## Drosophila melanogaster CG3364 – GH17623p

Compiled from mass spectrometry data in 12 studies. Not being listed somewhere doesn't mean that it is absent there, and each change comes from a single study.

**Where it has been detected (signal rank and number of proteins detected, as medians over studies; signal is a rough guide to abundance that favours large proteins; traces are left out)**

• head: rank 880 of 5300 (3 studies, 750 to 2700)
• flight muscle: rank 780 of 2200 (1 study)
• prepupa: rank 1600 of 6900 (1 study)
• S2R+ cells: rank 1500 of 4200 (1 study)
• male accessory gland: rank 880 of 1500 (1 study)
• female reproductive tract: rank 960 of 1700 (1 study)
• larva: rank 2200 of 5100 (2 studies, 1900 to 2600)
• testis: rank 3100 of 5700 (1 study)

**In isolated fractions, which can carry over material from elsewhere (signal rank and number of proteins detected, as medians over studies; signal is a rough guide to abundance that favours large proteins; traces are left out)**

• L2-4 cells, final pellet: rank 680 of 3300 (1 study)
• embryo, nucleus: rank 810 of 3600 (1 study)
• L2-4 cells, membranes: rank 1000 of 3900 (1 study)

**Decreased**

• indirect flight muscles of adult Drosophila melanogaster | salm knockdown vs wild type | 2.2-fold (n=2)

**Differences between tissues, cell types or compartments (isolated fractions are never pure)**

• Drosophila melanogaster | jump muscle vs flight muscle | 7-fold lower (n=2)